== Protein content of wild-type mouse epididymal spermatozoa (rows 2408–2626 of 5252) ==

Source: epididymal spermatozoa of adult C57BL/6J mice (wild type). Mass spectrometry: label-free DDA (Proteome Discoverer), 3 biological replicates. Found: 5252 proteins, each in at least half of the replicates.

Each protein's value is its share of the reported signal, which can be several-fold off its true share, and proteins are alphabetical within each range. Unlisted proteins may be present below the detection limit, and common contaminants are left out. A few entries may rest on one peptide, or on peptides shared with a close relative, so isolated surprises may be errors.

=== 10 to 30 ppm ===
Gene	Protein name
4930544D05Rik	RIKEN cDNA 4930544D05 gene
Abca3	Phospholipid-transporting ATPase ABCA3
Abce1	ATP-binding cassette sub-family E member 1
Abhd6	Monoacylglycerol lipase ABHD6
Abracl	Costars family protein ABRACL
Acp1	Low molecular weight phosphotyrosine protein phosphatase
Actl6a	Actin-like protein 6A
Add1	Alpha-adducin
Adprs	ADP-ribosylhydrolase ARH3
Ahsa1	Activator of 90 kDa heat shock protein ATPase homolog 1
Alg2	Alpha-1,3/1,6-mannosyltransferase ALG2
Als2	Alsin
Amz2	Archaemetzincin-2
Ap1s2	AP complex subunit sigma
Arxes2	Adipocyte-related X-chromosome expressed sequence 2
Atad1	Outer mitochondrial transmembrane helix translocase
Atg4a	Cysteine protease ATG4A
Atxn3	ubiquitinyl hydrolase 1
Babam1	BRISC and BRCA1-A complex member 1
Cavin3	Caveolae-associated protein 3
Cbll1	E3 ubiquitin-protein ligase Hakai
Cd2ap	CD2-associated protein
Cd59a	CD59A glycoprotein
Cfap157	Cilia- and flagella-associated protein 157
Chd4	DNA helicase
Chp1	Calcineurin B homologous protein 1
Clic3	Chloride intracellular channel 3
Cmas	N-acylneuraminate cytidylyltransferase
Coro2a	Coronin-2A
Cpd	Carboxypeptidase D
Crisp4	Cysteine-rich secretory protein 4
Crlf3	Cytokine receptor-like factor 3
Cst8	Cystatin-8
Cst9	Cystatin-9
Cul1	Cullin-1
Dad1	Dolichyl-diphosphooligosaccharide--protein glycosyltransferase subunit DAD1
Dcakd	Dephospho-CoA kinase domain-containing protein
Dhtkd1	2-oxoadipate dehydrogenase complex component E1
Dnph1	5-hydroxymethyl-dUMP N-hydrolase
Drosha	Ribonuclease 3
Eif3h	Eukaryotic translation initiation factor 3 subunit H
Eif4a3	Eukaryotic initiation factor 4A-III
Eif4e	Eukaryotic translation initiation factor 4E
Eml2	Echinoderm microtubule-associated protein-like 2
Epb41	Protein 4.1
Exoc5	Exocyst complex component 5
Exog	Nuclease EXOG, mitochondrial
Exosc5	Exosome component 5
Fbxo31	F-box only protein 31
Fkbp9	Peptidyl-prolyl cis-trans isomerase FKBP9
Fntb	Protein farnesyltransferase subunit beta
G3bp2	Ras GTPase-activating protein-binding protein 2
Gabarapl1	Gamma-aminobutyric acid receptor-associated protein-like 1
Galc	Galactocerebrosidase
Gba1	Lysosomal acid glucosylceramidase
Gm128	Predicted gene 128
H13	Histocompatibility 13
Habp4	Intracellular hyaluronan-binding protein 4
Hbb-b2	Hemoglobin subunit beta-2
Hdac4	Histone deacetylase 4
Iqcg	Dynein regulatory complex protein 9
Kidins220	Kinase D-interacting substrate 220
Kif11	Kinesin-like protein KIF11
Lipa	Lysosomal acid lipase/cholesteryl ester hydrolase
Lypla2	Acyl-protein thioesterase 2
Map1b	Microtubule-associated protein 1B
Map4	Microtubule-associated protein 4
Marchf10	RING-type E3 ubiquitin transferase
Metap1	Methionine aminopeptidase 1
Mgst1	Microsomal glutathione S-transferase 1
Morc2b	ATPase MORC2B
Morn5	MORN repeat-containing protein 5
Mpdu1	Mannose-P-dolichol utilization defect 1 protein
Msrb2	Methionine-R-sulfoxide reductase B2, mitochondrial
Mthfd2l	Bifunctional methylenetetrahydrofolate dehydrogenase/cyclohydrolase 2, mitochondrial
Mthfsl	5-formyltetrahydrofolate cyclo-ligase
Nadsyn1	Glutamine-dependent NAD(+) synthetase
Ndufaf4	NADH dehydrogenase [ubiquinone] 1 alpha subcomplex assembly factor 4
Npepl1	Probable aminopeptidase NPEPL1
Nup153	Nuclear pore complex protein Nup153
Nup50	Nuclear pore complex protein Nup50
Pars2	Probable proline--tRNA ligase, mitochondrial
Pcsk4	Proprotein convertase subtilisin/kexin type 4
Pcyt1a	Choline-phosphate cytidylyltransferase A
Pgm3	Phosphoacetylglucosamine mutase
Pnmt	Phenylethanolamine N-methyltransferase
Polr1has	RNA polymerase I subunit H, antisense
Prpf19	Pre-mRNA-processing factor 19
Prpf6	Pre-mRNA-processing factor 6
Prxl2b	Prostamide/prostaglandin F synthase
Ptgis	Prostacyclin synthase
Ptpn20	Tyrosine-protein phosphatase non-receptor type 20
Pura	Transcriptional activator protein Pur-alpha
Q3KNL4	UPF0728 protein C10orf53 homolog
Q810S2	Uncharacterized protein C2orf74 homolog
Q9D9H8	Mitochondrial protein C2orf69 homolog
Rassf9	Ras association (RalGDS/AF-6) domain family (N-terminal) member 9
Rhog	Rho-related GTP-binding protein RhoG
Rhot1	Mitochondrial Rho GTPase 1
Romo1	Reactive oxygen species modulator 1
Rps23	Small ribosomal subunit protein uS12
Rspry1	RING finger and SPRY domain-containing protein 1
Rtn4	Reticulon-4
S100a10	Protein S100-A10
Sec23b	Protein transport protein Sec23B
Serpina5	Plasma serine protease inhibitor
Sgpl1	Sphingosine-1-phosphate lyase 1
Slc41a3	Solute carrier family 41 member
Smu1	WD40 repeat-containing protein SMU1
Snca	Alpha-synuclein
Snrpe	Small nuclear ribonucleoprotein E
Snu13	NHP2-like protein 1
Snx12	Sorting nexin 12
Snx6	Sorting nexin-6
Sorbs2	Sorbin and SH3 domain containing 2
Srsf5	Serine/arginine-rich splicing factor 5
Srsf7	Serine/arginine-rich splicing factor 7
Sult2b1	Sulfotransferase
Sun2	SUN domain-containing protein 2
Tbca	Tubulin-specific chaperone A
Tbcb	Tubulin-folding cofactor B
Timm23	Mitochondrial import inner membrane translocase subunit Tim23
Tmem222	Transmembrane protein 222
Tmx2	Thioredoxin-related transmembrane protein 2
Tomm70	Mitochondrial import receptor subunit TOM70
Tpm3-rs7	Tropomyosin 3, related sequence 7
Uap1l1	UDP-N-acetylhexosamine pyrophosphorylase-like protein 1
Ube2z	Ubiquitin-conjugating enzyme E2 Z
Wdr13	WD repeat domain 13
Wwp2	NEDD4-like E3 ubiquitin-protein ligase WWP2
Xrra1	X-ray radiation resistance associated 1
Ybx2	Y box protein 2

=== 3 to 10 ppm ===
Symbol	Protein
Acin1	Apoptotic chromatin condensation inducer in the nucleus
Adk	Adenosine kinase
Adpgk	ADP-dependent glucokinase
Alg5	Dolichyl-phosphate beta-glucosyltransferase
Ankar	Ankar protein
Aoc3	Amine oxidase [copper-containing] 3
Bicd2	Protein bicaudal D homolog 2
Cand2	Cullin-associated NEDD8-dissociated protein 2
Capn2	Calpain-2 catalytic subunit
Cdipt	CDP-diacylglycerol--inositol 3-phosphatidyltransferase
Cdk5rap2	CDK5 regulatory subunit-associated protein 2
Cfap126	Protein Flattop
Cfap46	Cilia and flagella associated protein 46
Cimap1b	Ciliary microtubule associated protein 1B
Cimap3	Ciliary microtubule-associated protein 3
Clpsl2	Colipase-like protein 2
Clta	Clathrin light chain
Cnpy3	Protein canopy homolog 3
Coa7	Cytochrome c oxidase assembly factor 7
Cyp2d22	Cytochrome P450
Ddhd1	DDHD domain containing 1
Dek	Protein DEK
Derl1	Derlin-1
Derl2	Derlin
Dscam	Cell adhesion molecule DSCAM
Ebp	3-beta-hydroxysteroid-Delta(8),Delta(7)-isomerase
Elavl1	ELAV-like protein 1
Emc7	Endoplasmic reticulum membrane protein complex subunit 7
Emd	Emerin
Eno4	Enolase 4
Ergic2	Endoplasmic reticulum-Golgi intermediate compartment protein 2
Foxred2	FAD-dependent oxidoreductase domain-containing protein 2
Ggta1	N-acetyllactosaminide alpha-1,3-galactosyltransferase
Gm49661	Predicted gene, 49661
Gmps	GMP synthase [glutamine-hydrolyzing]
Gorasp2	Golgi reassembly-stacking protein 2
Gpld1	Phosphatidylinositol-glycan-specific phospholipase D
Hcfc1	Host cell factor 1
Hnrnpul1	Heterogeneous nuclear ribonucleoprotein U-like protein 1
Hpcal1	Hippocalcin-like protein 1
Irgc	Immunity related GTPase cinema
Isoc2b	Isochorismatase domain-containing protein 2B
Kif13b	Kinesin family member 13B
Lasp1	LIM and SH3 domain protein 1
Letmd1	LETM1 domain-containing protein 1
Lin7c	Protein lin-7 homolog C
Manba	Beta-mannosidase
Mars2	Methionine--tRNA ligase, mitochondrial
Mcts2	Malignant T-cell-amplified sequence 2
Mt-Cyb	Cytochrome b
Myh8	Myosin-8
Nbas	Neuroblastoma amplified sequence
Nefh	Neurofilament heavy polypeptide
Nudt5	ADP-sugar pyrophosphatase
Odad1	Outer dynein arm-docking complex subunit 1
Odr4	Protein odr-4 homolog
Ofcc1	Ojoplano variant A
Pigt	GPI-anchor transamidase component PIGT
Pla2g10	Group 10 secretory phospholipase A2
Ppid	Peptidyl-prolyl cis-trans isomerase D
Ppp2r2a	Serine/threonine-protein phosphatase 2A 55 kDa regulatory subunit B
Prss43	Serine protease 43
Rangap1	Ran GTPase-activating protein 1
Rrm1	Ribonucleoside-diphosphate reductase large subunit
Rsu1	Ras suppressor protein 1
Rtn4ip1	Reticulon 4 interacting protein 1
Scrn2	Secernin-2
Sec16a	Protein transport protein Sec16A
Selenot	Thioredoxin reductase-like selenoprotein T
Sh3glb2	Endophilin-B2
Shh	Sonic hedgehog protein
Slc25a41	Calcium-independent mitochondrial carrier protein SCaMC-3L
Slirp	SRA stem-loop-interacting RNA-binding protein, mitochondrial
Smarcc2	SWI/SNF related, matrix associated, actin dependent regulator of chromatin, subfamily c, member 2
Sncg	Gamma-synuclein
Snrpg	Small nuclear ribonucleoprotein G
Ssh2	Protein phosphatase Slingshot homolog 2
Stk39	STE20/SPS1-related proline-alanine-rich protein kinase
Strn3	Striatin-3
Tm7sf2	Delta(14)-sterol reductase TM7SF2
Tmed5	Transmembrane emp24 domain-containing protein 5
Tomm7	Mitochondrial import receptor subunit TOM7 homolog
Tsc22d4	Tsc22 domain family, member 4
Tsnax	Translin-associated protein X
Ufl1	E3 UFM1-protein ligase 1
Ugcg	Ceramide glucosyltransferase
Vamp8	Vesicle-associated membrane protein 8